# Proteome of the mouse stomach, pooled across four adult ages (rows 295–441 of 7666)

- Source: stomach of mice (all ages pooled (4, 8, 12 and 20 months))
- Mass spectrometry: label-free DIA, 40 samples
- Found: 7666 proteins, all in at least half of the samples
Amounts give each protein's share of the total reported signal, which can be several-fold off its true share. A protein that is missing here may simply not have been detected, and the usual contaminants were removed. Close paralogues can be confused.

{"symbol": "Eci1", "protein_name": "Enoyl-CoA delta isomerase 1, mitochondrial", "share (ppm)": 520}
{"symbol": "Rpl15", "protein_name": "Large ribosomal subunit protein eL15", "share (ppm)": 520}
{"symbol": "Gatd3", "protein_name": "Glutamine amidotransferase-like class 1 domain-containing protein 3, mitochondrial", "share (ppm)": 520}
{"symbol": "Rpl24", "protein_name": "Large ribosomal subunit protein eL24", "share (ppm)": 520}
{"symbol": "Rpl10", "protein_name": "Large ribosomal subunit protein uL16", "share (ppm)": 520}
{"symbol": "Ces1f", "protein_name": "Carboxylesterase 1F", "share (ppm)": 510}
{"symbol": "Gdi2", "protein_name": "Rab GDP dissociation inhibitor beta", "share (ppm)": 510}
{"symbol": "Rpn1", "protein_name": "Dolichyl-diphosphooligosaccharide--protein glycosyltransferase subunit 1", "share (ppm)": 510}
{"symbol": "Hsp90aa1", "protein_name": "Heat shock protein HSP 90-alpha", "share (ppm)": 510}
{"symbol": "Actr3", "protein_name": "Actin-related protein 3", "share (ppm)": 510}
{"symbol": "Itgb1", "protein_name": "Integrin beta-1", "share (ppm)": 500}
{"symbol": "Rps2", "protein_name": "Small ribosomal subunit protein uS5", "share (ppm)": 500}
{"symbol": "Aldh3a1", "protein_name": "Aldehyde dehydrogenase, dimeric NADP-preferring", "share (ppm)": 500}
{"symbol": "Myh9", "protein_name": "Myosin-9", "share (ppm)": 490}
{"symbol": "Ivd", "protein_name": "Isovaleryl-CoA dehydrogenase, mitochondrial", "share (ppm)": 490}
{"symbol": "Fabp4", "protein_name": "Fatty acid-binding protein, adipocyte", "share (ppm)": 490}
{"symbol": "Acadsb", "protein_name": "Short/branched chain specific acyl-CoA dehydrogenase, mitochondrial", "share (ppm)": 490}
{"symbol": "Amy2a5", "protein_name": "Pancreatic alpha-amylase 2a5", "share (ppm)": 490}
{"symbol": "Cox6a1", "protein_name": "Cytochrome c oxidase subunit 6A1, mitochondrial", "share (ppm)": 490}
{"symbol": "Anxa6", "protein_name": "Annexin A6", "share (ppm)": 490}
{"symbol": "Uba1", "protein_name": "Ubiquitin-like modifier-activating enzyme 1", "share (ppm)": 490}
{"symbol": "Hnrnpu", "protein_name": "Heterogeneous nuclear ribonucleoprotein U", "share (ppm)": 490}
{"symbol": "Mtatp8", "protein_name": "ATP synthase F(0) complex subunit 8", "share (ppm)": 480}
{"symbol": "Pls3", "protein_name": "Plastin-3", "share (ppm)": 480}
{"symbol": "Ddost", "protein_name": "Dolichyl-diphosphooligosaccharide--protein glycosyltransferase 48 kDa subunit", "share (ppm)": 480}
{"symbol": "Ahnak", "protein_name": "AHNAK nucleoprotein (desmoyokin)", "share (ppm)": 480}
{"symbol": "Dnajc13", "protein_name": "DnaJ heat shock protein family (Hsp40) member C13", "share (ppm)": 480}
{"symbol": "Pccb", "protein_name": "Propionyl-CoA carboxylase beta chain, mitochondrial", "share (ppm)": 480}
{"symbol": "Gstk1", "protein_name": "Glutathione S-transferase kappa 1", "share (ppm)": 480}
{"symbol": "Rplp0", "protein_name": "Large ribosomal subunit protein uL10", "share (ppm)": 470}
{"symbol": "Ndufb8", "protein_name": "NADH dehydrogenase [ubiquinone] 1 beta subcomplex subunit 8, mitochondrial", "share (ppm)": 470}
{"symbol": "Prps2", "protein_name": "Ribose-phosphate pyrophosphokinase 2", "share (ppm)": 470}
{"symbol": "Rpl36", "protein_name": "Large ribosomal subunit protein eL36", "share (ppm)": 470}
{"symbol": "Gpi", "protein_name": "Glucose-6-phosphate isomerase", "share (ppm)": 470}
{"symbol": "Pgm5", "protein_name": "Phosphoglucomutase-like protein 5", "share (ppm)": 470}
{"symbol": "Ndufv1", "protein_name": "NADH dehydrogenase [ubiquinone] flavoprotein 1, mitochondrial", "share (ppm)": 470}
{"symbol": "Selenbp1", "protein_name": "Methanethiol oxidase", "share (ppm)": 470}
{"symbol": "Cblif", "protein_name": "Cobalamin binding intrinsic factor", "share (ppm)": 470}
{"symbol": "Rpl27a", "protein_name": "Large ribosomal subunit protein uL15", "share (ppm)": 460}
{"symbol": "Kif13b", "protein_name": "Kinesin family member 13B", "share (ppm)": 460}
{"symbol": "Cbr3", "protein_name": "Carbonyl reductase [NADPH] 3", "share (ppm)": 460}
{"symbol": "Vps52", "protein_name": "Vacuolar protein sorting-associated protein 52 homolog", "share (ppm)": 460}
{"symbol": "Rps19", "protein_name": "Small ribosomal subunit protein eS19", "share (ppm)": 460}
{"symbol": "Tpm3", "protein_name": "Tropomyosin alpha-3 chain", "share (ppm)": 460}
{"symbol": "Ddt", "protein_name": "D-dopachrome decarboxylase", "share (ppm)": 460}
{"symbol": "Ndufa1", "protein_name": "NADH dehydrogenase [ubiquinone] 1 alpha subcomplex subunit 1", "share (ppm)": 450}
{"symbol": "Rap1a", "protein_name": "Ras-related protein Rap-1A", "share (ppm)": 450}
{"symbol": "Fkbp2", "protein_name": "Peptidyl-prolyl cis-trans isomerase FKBP2", "share (ppm)": 450}
{"symbol": "Got1", "protein_name": "Aspartate aminotransferase, cytoplasmic", "share (ppm)": 450}
{"symbol": "Cox7a2", "protein_name": "Cytochrome c oxidase subunit 7A2, mitochondrial", "share (ppm)": 450}
{"symbol": "Myl12b", "protein_name": "Myosin regulatory light chain 12B", "share (ppm)": 450}
{"symbol": "Pgd", "protein_name": "6-phosphogluconate dehydrogenase, decarboxylating", "share (ppm)": 450}
{"symbol": "Eef1b", "protein_name": "Elongation factor 1-beta", "share (ppm)": 450}
{"symbol": "Banf1", "protein_name": "Barrier-to-autointegration factor", "share (ppm)": 440}
{"symbol": "Sec61b", "protein_name": "Protein transport protein Sec61 subunit beta", "share (ppm)": 440}
{"symbol": "Rps11", "protein_name": "Small ribosomal subunit protein uS17", "share (ppm)": 440}
{"symbol": "Adh7", "protein_name": "All-trans-retinol dehydrogenase [NAD(+)] ADH7", "share (ppm)": 440}
{"symbol": "Rps28", "protein_name": "Small ribosomal subunit protein eS28", "share (ppm)": 430}
{"symbol": "Rpl29", "protein_name": "Large ribosomal subunit protein eL29", "share (ppm)": 430}
{"symbol": "Srsf3", "protein_name": "Serine/arginine-rich splicing factor 3", "share (ppm)": 430}
{"symbol": "Nqo1", "protein_name": "NAD(P)H dehydrogenase [quinone] 1", "share (ppm)": 430}
{"symbol": "Plec", "protein_name": "Plectin", "share (ppm)": 430}
{"symbol": "Col6a2", "protein_name": "Collagen alpha-2(VI) chain", "share (ppm)": 430}
{"symbol": "Smtn", "protein_name": "Smoothelin", "share (ppm)": 430}
{"symbol": "Hnrnpk", "protein_name": "Heterogeneous nuclear ribonucleoprotein K", "share (ppm)": 430}
{"symbol": "Pc", "protein_name": "Pyruvate carboxylase, mitochondrial", "share (ppm)": 430}
{"symbol": "Ftl1", "protein_name": "Ferritin light chain 1", "share (ppm)": 420}
{"symbol": "Hnrnpa3", "protein_name": "Heterogeneous nuclear ribonucleoprotein A3", "share (ppm)": 420}
{"symbol": "Akr1e2", "protein_name": "1,5-anhydro-D-fructose reductase", "share (ppm)": 420}
{"symbol": "Tff2", "protein_name": "Trefoil factor 2", "share (ppm)": 420}
{"symbol": "Serpinb1a", "protein_name": "Leukocyte elastase inhibitor A", "share (ppm)": 420}
{"symbol": "Rpl38", "protein_name": "Large ribosomal subunit protein eL38", "share (ppm)": 420}
{"symbol": "Cd177", "protein_name": "CD177 antigen", "share (ppm)": 420}
{"symbol": "Gmds", "protein_name": "GDP-mannose 4,6 dehydratase", "share (ppm)": 420}
{"symbol": "Ces1d", "protein_name": "Carboxylesterase 1D", "share (ppm)": 420}
{"symbol": "Acadm", "protein_name": "Medium-chain specific acyl-CoA dehydrogenase, mitochondrial", "share (ppm)": 420}
{"symbol": "Pgrmc1", "protein_name": "Membrane-associated progesterone receptor component 1", "share (ppm)": 410}
{"symbol": "Rps27", "protein_name": "Small ribosomal subunit protein eS27", "share (ppm)": 410}
{"symbol": "Arpc3", "protein_name": "Actin-related protein 2/3 complex subunit 3", "share (ppm)": 410}
{"symbol": "Sqor", "protein_name": "Sulfide:quinone oxidoreductase, mitochondrial", "share (ppm)": 410}
{"symbol": "Rab1b", "protein_name": "Ras-related protein Rab-1B", "share (ppm)": 410}
{"symbol": "Sucla2", "protein_name": "Succinate--CoA ligase [ADP-forming] subunit beta, mitochondrial", "share (ppm)": 410}
{"symbol": "Tufm", "protein_name": "Elongation factor Tu, mitochondrial", "share (ppm)": 410}
{"symbol": "Rpl28", "protein_name": "Large ribosomal subunit protein eL28", "share (ppm)": 410}
{"symbol": "Rps16", "protein_name": "Small ribosomal subunit protein uS9", "share (ppm)": 400}
{"symbol": "Tspan8", "protein_name": "Tetraspanin-8", "share (ppm)": 400}
{"symbol": "Phb1", "protein_name": "Prohibitin 1", "share (ppm)": 400}
{"symbol": "Cmpk1", "protein_name": "UMP-CMP kinase", "share (ppm)": 400}
{"symbol": "Nagk", "protein_name": "N-acetyl-D-glucosamine kinase", "share (ppm)": 400}
{"symbol": "Bdh1", "protein_name": "D-beta-hydroxybutyrate dehydrogenase, mitochondrial", "share (ppm)": 400}
{"symbol": "Prelp", "protein_name": "Prolargin", "share (ppm)": 400}
{"symbol": "Nkain4", "protein_name": "Sodium/potassium-transporting ATPase subunit beta-1-interacting protein 4", "share (ppm)": 400}
{"symbol": "Macroh2a1", "protein_name": "Core histone macro-H2A.1", "share (ppm)": 400}
{"symbol": "Rpl32", "protein_name": "Large ribosomal subunit protein eL32", "share (ppm)": 390}
{"symbol": "Ndufa7", "protein_name": "NADH dehydrogenase [ubiquinone] 1 alpha subcomplex subunit 7", "share (ppm)": 390}
{"symbol": "Aldh1l1", "protein_name": "Cytosolic 10-formyltetrahydrofolate dehydrogenase", "share (ppm)": 390}
{"symbol": "H2az1/H2az2", "protein_name": "Histone H2A.Z", "share (ppm)": 390}
{"symbol": "Rpl27", "protein_name": "Large ribosomal subunit protein eL27", "share (ppm)": 390}
{"symbol": "S100a11", "protein_name": "Protein S100-A11", "share (ppm)": 380}
{"symbol": "Gnb2", "protein_name": "Guanine nucleotide-binding protein G(I)/G(S)/G(T) subunit beta-2", "share (ppm)": 380}
{"symbol": "Glud1", "protein_name": "Glutamate dehydrogenase 1, mitochondrial", "share (ppm)": 380}
{"symbol": "Tst", "protein_name": "Thiosulfate sulfurtransferase", "share (ppm)": 380}
{"symbol": "Gnb1", "protein_name": "Guanine nucleotide-binding protein G(I)/G(S)/G(T) subunit beta-1", "share (ppm)": 380}
{"symbol": "Hdlbp", "protein_name": "Vigilin", "share (ppm)": 380}
{"symbol": "Elavl1", "protein_name": "ELAV-like protein 1", "share (ppm)": 380}
{"symbol": "Ndufs2", "protein_name": "NADH dehydrogenase [ubiquinone] iron-sulfur protein 2, mitochondrial", "share (ppm)": 380}
{"symbol": "Cap1", "protein_name": "Adenylyl cyclase-associated protein 1", "share (ppm)": 380}
{"symbol": "Rpl23a", "protein_name": "Large ribosomal subunit protein uL23", "share (ppm)": 380}
{"symbol": "Crip2", "protein_name": "Cysteine-rich protein 2", "share (ppm)": 380}
{"symbol": "Aifm1", "protein_name": "Apoptosis-inducing factor 1, mitochondrial", "share (ppm)": 380}
{"symbol": "Immt", "protein_name": "MICOS complex subunit Mic60", "share (ppm)": 380}
{"symbol": "Hspg2", "protein_name": "Basement membrane-specific heparan sulfate proteoglycan core protein", "share (ppm)": 370}
{"symbol": "Gpx1", "protein_name": "Glutathione peroxidase 1", "share (ppm)": 370}
{"symbol": "Aspn", "protein_name": "Asporin", "share (ppm)": 370}
{"symbol": "Ndufa10", "protein_name": "NADH dehydrogenase [ubiquinone] 1 alpha subcomplex subunit 10, mitochondrial", "share (ppm)": 370}
{"symbol": "Ndufa8", "protein_name": "NADH dehydrogenase [ubiquinone] 1 alpha subcomplex subunit 8", "share (ppm)": 370}
{"symbol": "Sh3bgrl3", "protein_name": "SH3 domain-binding glutamic acid-rich-like protein 3", "share (ppm)": 370}
{"symbol": "Fabp3", "protein_name": "Fatty acid-binding protein, heart", "share (ppm)": 370}
{"symbol": "Rps29", "protein_name": "Small ribosomal subunit protein uS14", "share (ppm)": 370}
{"symbol": "Flnc", "protein_name": "Filamin-C", "share (ppm)": 360}
{"symbol": "Col6a1", "protein_name": "Collagen alpha-1(VI) chain", "share (ppm)": 360}
{"symbol": "Igha", "protein_name": "Immunoglobulin heavy constant alpha", "share (ppm)": 360}
{"symbol": "Ndufa12", "protein_name": "NADH dehydrogenase [ubiquinone] 1 alpha subcomplex subunit 12", "share (ppm)": 360}
{"symbol": "Ptges3", "protein_name": "Prostaglandin E synthase 3", "share (ppm)": 360}
{"symbol": "Nectin4", "protein_name": "Nectin-4", "share (ppm)": 360}
{"symbol": "Ndufs6", "protein_name": "NADH dehydrogenase [ubiquinone] iron-sulfur protein 6, mitochondrial", "share (ppm)": 360}
{"symbol": "Ppp2r1a", "protein_name": "Serine/threonine-protein phosphatase 2A 65 kDa regulatory subunit A alpha isoform", "share (ppm)": 360}
{"symbol": "Dpysl2", "protein_name": "Dihydropyrimidinase-related protein 2", "share (ppm)": 360}
{"symbol": "Timm13", "protein_name": "Mitochondrial import inner membrane translocase subunit Tim13", "share (ppm)": 360}
{"symbol": "Hk1", "protein_name": "Hexokinase-1", "share (ppm)": 360}
{"symbol": "Hnrnpd", "protein_name": "Heterogeneous nuclear ribonucleoprotein D0", "share (ppm)": 360}
{"symbol": "Ssr1", "protein_name": "Translocon-associated protein subunit alpha", "share (ppm)": 360}
{"symbol": "Sri", "protein_name": "Sorcin", "share (ppm)": 360}
{"symbol": "Rpl36a", "protein_name": "Large ribosomal subunit protein eL42", "share (ppm)": 350}
{"symbol": "Arpc4", "protein_name": "Actin-related protein 2/3 complex subunit 4", "share (ppm)": 350}
{"symbol": "Rpl19", "protein_name": "Large ribosomal subunit protein eL19", "share (ppm)": 350}
{"symbol": "Ahcyl2", "protein_name": "Putative adenosylhomocysteinase 3", "share (ppm)": 350}
{"symbol": "Gpd2", "protein_name": "Glycerol-3-phosphate dehydrogenase, mitochondrial", "share (ppm)": 350}
{"symbol": "Jup", "protein_name": "Junction plakoglobin", "share (ppm)": 350}
{"symbol": "Ugdh", "protein_name": "UDP-glucose 6-dehydrogenase", "share (ppm)": 350}
{"symbol": "Rps17", "protein_name": "Small ribosomal subunit protein eS17", "share (ppm)": 350}
{"symbol": "Ethe1", "protein_name": "Persulfide dioxygenase ETHE1, mitochondrial", "share (ppm)": 350}
{"symbol": "Ndufb11", "protein_name": "NADH dehydrogenase [ubiquinone] 1 beta subcomplex subunit 11, mitochondrial", "share (ppm)": 350}
{"symbol": "Hnrnpm", "protein_name": "Heterogeneous nuclear ribonucleoprotein M", "share (ppm)": 350}
{"symbol": "Rab1a", "protein_name": "Ras-related protein Rab-1A", "share (ppm)": 350}
{"symbol": "Mccc1", "protein_name": "Methylcrotonoyl-CoA carboxylase subunit alpha, mitochondrial", "share (ppm)": 350}
{"symbol": "Lcp1", "protein_name": "Plastin-2", "share (ppm)": 350}